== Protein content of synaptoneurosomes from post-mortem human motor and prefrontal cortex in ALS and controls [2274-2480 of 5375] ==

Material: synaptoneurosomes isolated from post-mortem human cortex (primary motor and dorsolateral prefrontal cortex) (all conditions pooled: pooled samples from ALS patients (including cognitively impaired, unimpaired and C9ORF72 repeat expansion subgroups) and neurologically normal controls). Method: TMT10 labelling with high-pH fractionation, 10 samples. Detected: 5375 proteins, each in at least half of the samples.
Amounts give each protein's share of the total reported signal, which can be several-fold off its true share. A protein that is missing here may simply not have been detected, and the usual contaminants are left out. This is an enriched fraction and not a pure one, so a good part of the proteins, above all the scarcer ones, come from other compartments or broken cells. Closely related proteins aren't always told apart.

  SCRIB	100 ppm
  RPS17	100 ppm
  CETN2	100 ppm
  ARMCX3	100 ppm
  PCNP	100 ppm
  RCAN1	100 ppm
  TKFC	100 ppm
  ITSN2	100 ppm
  COQ5	100 ppm
  MRPL19	100 ppm
  HMGN2	100 ppm
  VPS4B	100 ppm
  PLCG1	100 ppm
  MVD	100 ppm
  STOML2	100 ppm
  UBE3A	100 ppm
  ENTPD2	100 ppm
  NOVA1	100 ppm
  RNF214	100 ppm
  SMAP2	100 ppm
  ADAM10	100 ppm
  KNDC1	100 ppm
  LMBRD2	100 ppm
  RABGEF1	100 ppm
  SMCR8	100 ppm
  LGI4	100 ppm
  COQ7	100 ppm
  PABPC4	100 ppm
  CLEC2L	100 ppm
  NCOA7	100 ppm
  LRSAM1	100 ppm
  TMEM109	100 ppm
  ACAN	100 ppm
  IMPDH2	100 ppm
  SYT5	100 ppm
  ZFYVE1	100 ppm
  D2HGDH	100 ppm
  CARMIL2	100 ppm
  CNTN4	100 ppm
  RNPEP	100 ppm
  FIS1	100 ppm
  EIF2S2	100 ppm
  NDUFAF7	100 ppm
  SLC25A10	100 ppm
  TRAPPC4	100 ppm
  INPP1	100 ppm
  RAB8B	100 ppm
  NAE1	100 ppm
  TRAPPC6B	100 ppm
  ACTR1B	100 ppm
  ALS2	100 ppm
  CAPRIN1	100 ppm
  EIPR1	100 ppm
  RGS6	100 ppm
  LRRC4B	100 ppm
  GOLGA7B	100 ppm
  DIAPH1	100 ppm
  MESD	100 ppm
  PDLIM5	100 ppm
  EPHB6	100 ppm
  SCFD1	100 ppm
  SLC27A1	100 ppm
  PRKAR1B	100 ppm
  ELMOD1	100 ppm
  G3BP2	100 ppm
  MOSPD2	100 ppm
  EFHD1	100 ppm
  RAP2B	100 ppm
  MOXD1	99 ppm
  ECPAS	99 ppm
  UBE3C	99 ppm
  MYO1B	99 ppm
  RMDN3	99 ppm
  TMEM43	99 ppm
  GM2A	99 ppm
  RAB11FIP2	99 ppm
  BPHL	99 ppm
  DDX17	98 ppm
  GSK3A	98 ppm
  SLC25A19	98 ppm
  MAST1	98 ppm
  DNAJB14	98 ppm
  STMN2	98 ppm
  SLC39A10	98 ppm
  PFAS	98 ppm
  CLSTN3	98 ppm
  WDR11	98 ppm
  TMX2	98 ppm
  OGFRL1	98 ppm
  SGSM1	98 ppm
  ACOT13	98 ppm
  PTPRN2	97 ppm
  MECP2	97 ppm
  TBC1D23	97 ppm
  RPS26/RPS26P11	97 ppm
  TMEM63B	97 ppm
  H3-3A	97 ppm
  ZC3HAV1	97 ppm
  GYG1	97 ppm
  HECTD1	97 ppm
  SAA1	97 ppm
  FAF2	97 ppm
  RPS5	97 ppm
  TTYH3	97 ppm
  LINGO1	97 ppm
  PTGR2	97 ppm
  HERC4	97 ppm
  PALM2AKAP2	97 ppm
  FMN2	96 ppm
  FAF1	96 ppm
  F3	96 ppm
  EIF2A	96 ppm
  ANP32A	96 ppm
  SNAP47	96 ppm
  DHRS7	96 ppm
  COMT	96 ppm
  ILK	96 ppm
  MT-ATP6	96 ppm
  ASNS	95 ppm
  HECW1	95 ppm
  AP1S1	95 ppm
  PTEN	95 ppm
  COASY	95 ppm
  CRBN	95 ppm
  WDR41	95 ppm
  PSMB6	95 ppm
  TNS3	95 ppm
  TAGLN2	95 ppm
  PSMA2	95 ppm
  GSDME	94 ppm
  SFXN4	94 ppm
  AP3B1	94 ppm
  PCBD2	94 ppm
  TTC39C	94 ppm
  USP11	94 ppm
  PLXND1	94 ppm
  RPL22	94 ppm
  CSNK1A1	94 ppm
  NENF	94 ppm
  SCN8A	94 ppm
  MTRES1	94 ppm
  MRPL9	94 ppm
  UBE3B	94 ppm
  SYNJ2BP	94 ppm
  TNPO3	94 ppm
  PGBD5	94 ppm
  CHMP1A	94 ppm
  TNKS1BP1	94 ppm
  PDE12	93 ppm
  NT5DC1	93 ppm
  CTTNBP2	93 ppm
  CAD	93 ppm
  CDV3	93 ppm
  PLEKHA5	93 ppm
  NARS2	93 ppm
  EMD	93 ppm
  EEF1E1	92 ppm
  RAB21	92 ppm
  DOCK1	92 ppm
  CHMP5	92 ppm
  FAHD2A	92 ppm
  RMDN1	92 ppm
  LCMT1	92 ppm
  MRPS9	92 ppm
  RBSN	92 ppm
  RAB4A	92 ppm
  BNIP1	92 ppm
  ABCB10	92 ppm
  ANKRD24	92 ppm
  FUNDC2	92 ppm
  RALB	92 ppm
  ASTN1	91 ppm
  DNAJB12	91 ppm
  CLUH	91 ppm
  NUBPL	91 ppm
  RIMBP2	91 ppm
  CMTM5	91 ppm
  DDT/DDTL	91 ppm
  GSTZ1	91 ppm
  IGLON5	91 ppm
  GRIP1	91 ppm
  SYNGR3	91 ppm
  SNAP29	91 ppm
  ALAD	91 ppm
  LYRM1	91 ppm
  IGLL5/IGLC1	91 ppm
  TMX1	91 ppm
  PIGT	91 ppm
  CAB39L	91 ppm
  PCYOX1L	91 ppm
  TTYH1	91 ppm
  BSCL2	91 ppm
  VPS35L	91 ppm
  PCBP1	90 ppm
  USE1	90 ppm
  TIMM10	90 ppm
  MRPS16	90 ppm
  CPPED1	90 ppm
  ATP2C1	90 ppm
  TMT1A	90 ppm
  CHID1	90 ppm
  BLTP3B	90 ppm
  MUL1	90 ppm
  MYADM	90 ppm
  BTN2A1	90 ppm
  PSPC1	90 ppm
  PITPNM2	90 ppm